Tnfrsf19 – Tumor necrosis factor receptor superfamily member 19 in Mus musculus

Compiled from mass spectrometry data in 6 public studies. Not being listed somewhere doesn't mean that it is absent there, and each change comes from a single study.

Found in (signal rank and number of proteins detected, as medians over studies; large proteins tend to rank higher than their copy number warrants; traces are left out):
* Hepa 1-6 cells — rank 950 of 4500 (1 study)
* urine — rank 1100 of 2000 (1 study)
* cerebrospinal fluid — rank 1500 of 2200 (1 study)
* hepatoma cells — rank 3700 of 8600 (1 study)

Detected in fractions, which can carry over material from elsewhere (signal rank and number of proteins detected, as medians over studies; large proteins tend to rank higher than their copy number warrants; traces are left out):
* B16-F1R2 cells, extracellular vesicles — rank 450 of 1500 (1 study)

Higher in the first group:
* mouse Hepa1-6 hepatoma cells | 6-AN/Cys@ZIF-8 (24 h) vs untreated | 1.6× (n=4)